## A0A287T0X1 – Uncharacterized protein in Hordeum vulgare

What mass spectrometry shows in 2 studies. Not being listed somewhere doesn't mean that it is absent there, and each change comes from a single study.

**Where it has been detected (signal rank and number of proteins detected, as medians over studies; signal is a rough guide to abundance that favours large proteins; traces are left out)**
root  #670 of 1900 (1 study)
shoot  #690 of 1800 (1 study)
root tip  #2300 of 3900 (1 study)